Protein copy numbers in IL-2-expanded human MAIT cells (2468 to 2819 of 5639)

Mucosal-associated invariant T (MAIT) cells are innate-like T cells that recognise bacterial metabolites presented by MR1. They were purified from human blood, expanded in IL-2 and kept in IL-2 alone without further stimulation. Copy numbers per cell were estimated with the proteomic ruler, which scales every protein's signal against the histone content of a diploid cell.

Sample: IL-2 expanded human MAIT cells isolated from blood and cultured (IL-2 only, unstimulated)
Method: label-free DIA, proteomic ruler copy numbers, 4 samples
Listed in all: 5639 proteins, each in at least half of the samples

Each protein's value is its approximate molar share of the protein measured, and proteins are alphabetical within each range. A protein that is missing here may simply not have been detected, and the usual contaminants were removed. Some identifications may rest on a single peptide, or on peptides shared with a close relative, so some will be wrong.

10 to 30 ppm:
Symbol	Description
AATF	Protein AATF
ABCB1	ATP-dependent translocase ABCB1
ABCB7	Iron-sulfur clusters transporter ABCB7, mitochondrial
ABCF3	ATP-binding cassette sub-family F member 3
ABHD12	Lysophosphatidylserine lipase ABHD12
ABRAXAS2	BRISC complex subunit Abraxas 2
ACBD3	Golgi resident protein GCP60
ACSL3	Fatty acid CoA ligase Acsl3
ADNP	Activity-dependent neuroprotector homeobox protein
ADPRS	ADP-ribosylhydrolase ARH3
ALDH16A1	Aldehyde dehydrogenase family 16 member A1
ALDH3A2	Aldehyde dehydrogenase family 3 member A2
AMDHD2	N-acetylglucosamine-6-phosphate deacetylase
AMPD2	AMP deaminase 2
AP1S2	AP-1 complex subunit sigma-2
APOBR	Apolipoprotein B receptor
APOE	Apolipoprotein E
APPL1	DCC-interacting protein 13-alpha
ARAF	Serine/threonine-protein kinase A-Raf
ARFGAP3	ADP-ribosylation factor GTPase-activating protein 3
ARGLU1	Arginine and glutamate-rich protein 1
ARHGAP17	Rho GTPase-activating protein 17
ARL2	ADP-ribosylation factor-like protein 2
ARMC8	Armadillo repeat-containing protein 8
ARMCX3	Armadillo repeat-containing X-linked protein 3
ASH2L	Set1/Ash2 histone methyltransferase complex subunit ASH2
ASNS	Asparagine synthetase [glutamine-hydrolyzing]
ATAD2	ATPase family AAA domain-containing protein 2
ATG5	Autophagy protein 5
ATOX1	Copper transport protein ATOX1
ATP6V0D1	V-type proton ATPase subunit d 1
ATP6V1D	V-type proton ATPase subunit D
ATXN1	Ataxin-1
BABAM2	BRISC and BRCA1-A complex member 2
BAG2	BAG family molecular chaperone regulator 2
BANF1	Barrier-to-autointegration factor
BCL2L1	Bcl-2-like protein 1
BROX	BRO1 domain-containing protein BROX
CAPRIN1	Caprin-1
CASP4	Caspase-4
CASP7	Caspase-7
CCDC124	Coiled-coil domain-containing protein 124
CCDC6	Coiled-coil domain-containing protein 6
CCDC88B	Coiled-coil domain-containing protein 88B
CCDC97	Coiled-coil domain-containing protein 97
CCL3	C-C motif chemokine 3
CD2AP	CD2-associated protein
CD58	Lymphocyte function-associated antigen 3
CDCA8	Borealin
CDK5	Cyclin-dependent kinase 5
CDK7	Cyclin-dependent kinase 7
CDK9	Cyclin-dependent kinase 9
CELF1	CUGBP Elav-like family member 1
CHMP5	Charged multivesicular body protein 5
CHMP6	Charged multivesicular body protein 6
CHRAC1	Chromatin accessibility complex protein 1
CLPTM1	Putative lipid scramblase CLPTM1
CMTR1	Cap-specific mRNA (nucleoside-2'-O-)-methyltransferase 1
CNOT1	CCR4-NOT transcription complex subunit 1
COA6	Cytochrome c oxidase assembly factor 6 homolog
COMMD4	COMM domain-containing protein 4
CPT1A	Carnitine O-palmitoyltransferase 1, liver isoform
CPT2	Carnitine O-palmitoyltransferase 2, mitochondrial
CRAT	Carnitine O-acetyltransferase
CTR9	RNA polymerase-associated protein CTR9 homolog
CTSA	Lysosomal protective protein
CTSZ	Cathepsin Z
CWC15	Spliceosome-associated protein CWC15 homolog
CYP20A1	Cytochrome P450 20A1
CYP51A1	Lanosterol 14-alpha demethylase
DBR1	Lariat debranching enzyme
DCTN5	Dynactin subunit 5
DDA1	DET1- and DDB1-associated protein 1
DDX27	Probable ATP-dependent RNA helicase DDX27
DDX41	Probable ATP-dependent RNA helicase DDX41
DERL2	Derlin-2
DHCR24	Delta(24)-sterol reductase
DHX38	Pre-mRNA-splicing factor ATP-dependent RNA helicase PRP16
DNAJB6	DnaJ homolog subfamily B member 6
DNAJC17	DnaJ homolog subfamily C member 17
DNAJC5	DnaJ homolog subfamily C member 5
DPY19L1	Protein C-mannosyl-transferase DPY19L1
EEF1A2	Elongation factor 1-alpha 2
ELOVL1	Very long chain fatty acid elongase 1
EMC3	ER membrane protein complex subunit 3
EMC4	ER membrane protein complex subunit 4
EMC6	ER membrane protein complex subunit 6
EMC8	ER membrane protein complex subunit 8
EPS15L1	Epidermal growth factor receptor substrate 15-like 1
EXOSC10	Exosome complex component 10
FADD	FAS-associated death domain protein
FBXO7	F-box only protein 7
FDFT1	Squalene synthase
FGD3	FYVE, RhoGEF and PH domain-containing protein 3
FHIP2A	FHF complex subunit HOOK interacting protein 2A
FHL1	Four and a half LIM domains protein 1
FLAD1	FAD synthase
FN3KRP	Ketosamine-3-kinase
FYB1	FYN-binding protein 1
GADD45GIP1	Large ribosomal subunit protein mL64
GBP3	Guanylate-binding protein 3
GBP4	Guanylate-binding protein 4
GET4	Golgi to ER traffic protein 4 homolog
GIMAP8	GTPase IMAP family member 8
GLB1	Beta-galactosidase
GM2A	Ganglioside GM2 activator
GNPDA1	Glucosamine-6-phosphate deaminase 1
GNPNAT1	Glucosamine 6-phosphate N-acetyltransferase
GOSR2	Golgi SNAP receptor complex member 2
GPX7	Glutathione peroxidase 7
GRIPAP1	GRIP1-associated protein 1
GTF2F1	General transcription factor IIF subunit 1
HBS1L	HBS1-like protein
HDDC2	5'-deoxynucleotidase HDDC2
HDHD3	Haloacid dehalogenase-like hydrolase domain-containing protein 3
HELLS	Lymphoid-specific helicase
HLA-DQB1	HLA class II histocompatibility antigen, DQ beta 1 chain
HSPBP1	Hsp70-binding protein 1
HUWE1	E3 ubiquitin-protein ligase HUWE1
IBA57	Iron-sulfur cluster assembly factor IBA57, mitochondrial
ICAM1	Intercellular adhesion molecule 1
IDE	Insulin-degrading enzyme
IGBP1	Immunoglobulin-binding protein 1
IKBKB	Inhibitor of nuclear factor kappa-B kinase subunit beta
IL2RG	Cytokine receptor common subunit gamma
IPO9	Importin-9
IRF3	Interferon regulatory factor 3
ISCA2	Iron-sulfur cluster assembly 2 homolog, mitochondrial
ISG20	Interferon-stimulated gene 20 kDa protein
ISOC2	Isochorismatase domain-containing protein 2
ISY1	Pre-mRNA-splicing factor ISY1 homolog
IVNS1ABP	Influenza virus NS1A-binding protein
KCTD5	BTB/POZ domain-containing protein KCTD5
KDM1A	Lysine-specific histone demethylase 1A
KDSR	3-ketodihydrosphingosine reductase
KIF11	Kinesin-like protein KIF11
KIF2C	Kinesin-like protein KIF2C
KPNA1	Importin subunit alpha-5
KTN1	Kinectin
L2HGDH	L-2-hydroxyglutarate dehydrogenase, mitochondrial
LACTB2	Endoribonuclease LACTB2
LARP7	La-related protein 7
LCMT1	Leucine carboxyl methyltransferase 1
LNPK	Endoplasmic reticulum junction formation protein lunapark
LPCAT3	Lysophospholipid acyltransferase 5
LRBA	Lipopolysaccharide-responsive and beige-like anchor protein
LRRC40	Leucine-rich repeat-containing protein 40
LSM5	U6 snRNA-associated Sm-like protein LSm5
LYPLAL1	Lysophospholipase-like protein 1
LYSMD2	LysM and putative peptidoglycan-binding domain-containing protein 2
MAIP1	m-AAA protease-interacting protein 1, mitochondrial
MAPK13	Mitogen-activated protein kinase 13
MAPKAPK3	MAP kinase-activated protein kinase 3
MARCHF5	E3 ubiquitin-protein ligase MARCHF5
MBD1	Methyl-CpG-binding domain protein 1
MBLAC2	Acyl-coenzyme A thioesterase MBLAC2
MBOAT7	Membrane-bound acylglycerophosphatidylinositol O-acyltransferase MBOAT7
MEAF6	Chromatin modification-related protein MEAF6
MGAT1	Alpha-1,3-mannosyl-glycoprotein 2-beta-N-acetylglucosaminyltransferase
MGMT	Methylated-DNA--protein-cysteine methyltransferase
MICAL1	[F-actin]-monooxygenase MICAL1
MMS19	MMS19 nucleotide excision repair protein homolog
MOB2	MOB kinase activator 2
MORF4L1	Mortality factor 4-like protein 1
MPV17	Mitochondrial inner membrane protein Mpv17
MRPL18	Large ribosomal subunit protein uL18m
MRPL19	Large ribosomal subunit protein bL19m
MRPL20	Large ribosomal subunit protein bL20m
MRPL28	Large ribosomal subunit protein bL28m
MRPL50	Large ribosomal subunit protein mL50
MRPL58	Large ribosomal subunit protein mL62
MRPS12	Small ribosomal subunit protein uS12m
MRPS18A	Large ribosomal subunit protein mL66
MRPS18B	Small ribosomal subunit protein mS40
MRPS2	Small ribosomal subunit protein uS2m
MRPS21	Small ribosomal subunit protein bS21m
MRPS35	Small ribosomal subunit protein mS35
MRPS5	Small ribosomal subunit protein uS5m
MRPS6	Small ribosomal subunit protein bS6m
MT-ND1	NADH-ubiquinone oxidoreductase chain 1
MTA1	Metastasis-associated protein MTA1
MTPN	Myotrophin
MTX1	Metaxin-1
MVB12A	Multivesicular body subunit 12A
MYH11	Myosin-11
NACA	Nascent polypeptide-associated complex subunit alpha, muscle-specific form
NBEAL2	Neurobeachin-like protein 2
NBN	Nibrin
NCALD	Neurocalcin-delta
NCAPH	Condensin complex subunit 2
NCBP3	Nuclear cap-binding protein subunit 3
NCK1	SH2/SH3 adapter protein NCK1
NCOA5	Nuclear receptor coactivator 5
NDC1	Nucleoporin NDC1
NDUFAF4	NADH dehydrogenase [ubiquinone] 1 alpha subcomplex assembly factor 4
NDUFB11	NADH dehydrogenase [ubiquinone] 1 beta subcomplex subunit 11, mitochondrial
NLE1	Notchless protein homolog 1
NMD3	60S ribosomal export protein NMD3
NMT2	Glycylpeptide N-tetradecanoyltransferase 2
NOL9	Polynucleotide 5'-hydroxyl-kinase NOL9
NR2C2	Nuclear receptor subfamily 2 group C member 2
NR2C2AP	Nuclear receptor 2C2-associated protein
NR3C1	Glucocorticoid receptor
NRF1	Nuclear respiratory factor 1
NSA2	Ribosome biogenesis protein NSA2 homolog
NT5DC1	5'-nucleotidase domain-containing protein 1
NTMT1	N-terminal Xaa-Pro-Lys N-methyltransferase 1
NUDT16	U8 snoRNA-decapping enzyme
NUP188	Nucleoporin NUP188
NUP214	Nuclear pore complex protein Nup214
ORMDL2	ORM1-like protein 2
OSBP	Oxysterol-binding protein 1
PABPC4	Polyadenylate-binding protein 4
PACS1	Phosphofurin acidic cluster sorting protein 1
PANK2	Pantothenate kinase 2, mitochondrial
PBRM1	Protein polybromo-1
PCIF1	mRNA (2'-O-methyladenosine-N(6)-)-methyltransferase
PDCD11	Protein RRP5 homolog
PDE6D	Retinal rod rhodopsin-sensitive cGMP 3',5'-cyclic phosphodiesterase subunit delta
PDXDC1	Pyridoxal-dependent decarboxylase domain-containing protein 1
PECAM1	Platelet endothelial cell adhesion molecule
PECR	Peroxisomal trans-2-enoyl-CoA reductase
PEPD	Xaa-Pro dipeptidase
PEX14	Peroxisomal membrane protein PEX14
PGK2	Phosphoglycerate kinase 2
PIGK	GPI-anchor transamidase
PIGT	GPI-anchor transamidase component PIGT
PNPO	Pyridoxine-5'-phosphate oxidase
POFUT1	GDP-fucose protein O-fucosyltransferase 1
POGLUT2	Protein O-glucosyltransferase 2
POLE3	DNA polymerase epsilon subunit 3
POP1	Ribonucleases P/MRP protein subunit POP1
PPCS	Phosphopantothenate--cysteine ligase
PPP1CC	Serine/threonine-protein phosphatase PP1-gamma catalytic subunit
PPP3R1	Calcineurin subunit B type 1
PPP6R3	Serine/threonine-protein phosphatase 6 regulatory subunit 3
PPWD1	Peptidylprolyl isomerase domain and WD repeat-containing protein 1
PRIM1	DNA primase small subunit
PRKAB1	5'-AMP-activated protein kinase subunit beta-1
PRKACA	cAMP-dependent protein kinase catalytic subunit alpha
PRKCA	Protein kinase C alpha type
PRKCQ	Protein kinase C theta type
PRRC1	Protein PRRC1
PSMG1	Proteasome assembly chaperone 1
PTPRJ	Receptor-type tyrosine-protein phosphatase eta
PUM3	Pumilio homolog 3
PUS1	Pseudouridylate synthase 1 homolog
PXK	PX domain-containing protein kinase-like protein
PYCR1	Pyrroline-5-carboxylate reductase 1, mitochondrial
RAB24	Ras-related protein Rab-24
RABL6	Rab-like protein 6
RBM15	RNA-binding protein 15
RBM28	RNA-binding protein 28
RBM42	RNA-binding protein 42
RBM7	RNA-binding protein 7
RCN1	Reticulocalbin-1
RCN2	Reticulocalbin-2
RDH14	Retinol dehydrogenase 14
RFC1	Replication factor C subunit 1
RIGI	Antiviral innate immune response receptor RIG-I
RIOX1	Ribosomal oxygenase 1
RMDN1	Regulator of microtubule dynamics protein 1
RNF2	E3 ubiquitin-protein ligase RING2
RPL36A	Large ribosomal subunit protein eL42
RPL37	Large ribosomal subunit protein eL37
RRAGC	Ras-related GTP-binding protein C
RRN3	RNA polymerase I-specific transcription initiation factor RRN3
RRP1B	Ribosomal RNA processing protein 1 homolog B
S100A6	Protein S100-A6
SAMSN1	SAM domain-containing protein SAMSN-1
SAP30BP	SAP30-binding protein
SCAF4	SR-related and CTD-associated factor 4
SCFD1	Sec1 family domain-containing protein 1
SEC23IP	SEC23-interacting protein
SLC35E1	Solute carrier family 35 member E1
SLTM	SAFB-like transcription modulator
SMN1	Survival motor neuron protein
SMPD4	Sphingomyelin phosphodiesterase 4
SNF8	Vacuolar-sorting protein SNF8
SNRNP27	U4/U6.U5 small nuclear ribonucleoprotein 27 kDa protein
SNX2	Sorting nexin-2
SNX27	Sorting nexin-27
SON	Protein SON
SP100	Nuclear autoantigen Sp-100
SP140	Nuclear body protein SP140
SPOUT1	28S rRNA (uridine-N(3))-methyltransferase
SRRM2	Serine/arginine repetitive matrix protein 2
SRSF11	Serine/arginine-rich splicing factor 11
STAMBP	STAM-binding protein
STRIP1	Striatin-interacting protein 1
STX7	Syntaxin-7
SYMPK	Symplekin
SYNGR3	Synaptogyrin-3
SYTL1	Synaptotagmin-like protein 1
TANK	TRAF family member-associated NF-kappa-B activator
TAPBPL	Tapasin-related protein
TBC1D15	TBC1 domain family member 15
TBPL1	TATA box-binding protein-like 1
TBRG4	FAST kinase domain-containing protein 4
TBX21	T-box transcription factor TBX21
TDP1	Tyrosyl-DNA phosphodiesterase 1
TDRKH	Tudor and KH domain-containing protein
TEX10	Testis-expressed protein 10
TEX264	Testis-expressed protein 264
TFCP2	Alpha-globin transcription factor CP2
THOC2	THO complex subunit 2
THOP1	Thimet oligopeptidase
TIMM17B	Mitochondrial import inner membrane translocase subunit Tim17-B
TM9SF4	Transmembrane 9 superfamily member 4
TMEM222	Transmembrane protein 222
TMEM30A	Cell cycle control protein 50A
TMEM97	Sigma intracellular receptor 2
TNPO2	Transportin-2
TOE1	Target of EGR1 protein 1
TRAPPC3	Trafficking protein particle complex subunit 3
TRIP12	E3 ubiquitin-protein ligase TRIP12
TRNT1	CCA tRNA nucleotidyltransferase 1, mitochondrial
TSC22D4	TSC22 domain family protein 4
TSNAX	Translin-associated protein X
TWF1	Twinfilin-1
TXLNA	Alpha-taxilin
UBA7	Ubiquitin-like modifier-activating enzyme 7
UBAP2L	Ubiquitin-associated protein 2-like
UBE2A	Ubiquitin-conjugating enzyme E2 A
UBR4	E3 ubiquitin-protein ligase UBR4
UBR7	Putative E3 ubiquitin-protein ligase UBR7
UCHL3	Ubiquitin carboxyl-terminal hydrolase isozyme L3
UGDH	UDP-glucose 6-dehydrogenase
UHRF1	E3 ubiquitin-protein ligase UHRF1
UNC119	Protein unc-119 homolog A
USP47	Ubiquitin carboxyl-terminal hydrolase 47
UTP15	U3 small nucleolar RNA-associated protein 15 homolog
VAMP2	Vesicle-associated membrane protein 2
VKORC1L1	Vitamin K epoxide reductase complex subunit 1-like protein 1
VPS16	Vacuolar protein sorting-associated protein 16 homolog
VPS36	Vacuolar protein-sorting-associated protein 36
VPS45	Vacuolar protein sorting-associated protein 45
WBP11	WW domain-binding protein 11
WBP2	WW domain-binding protein 2
WDFY1	WD repeat and FYVE domain-containing protein 1
WDR26	WD repeat-containing protein 26
WDR3	WD repeat-containing protein 3
WDR36	WD repeat-containing protein 36
WDR43	WD repeat-containing protein 43
WDR75	WD repeat-containing protein 75
XAB2	Pre-mRNA-splicing factor SYF1
YEATS4	YEATS domain-containing protein 4
YPEL5	Protein yippee-like 5
ZC3H11A	Zinc finger CCCH domain-containing protein 11A
ZC3HC1	Zinc finger C3HC-type protein 1
ZNF512	Zinc finger protein 512
ZW10	Centromere/kinetochore protein zw10 homolog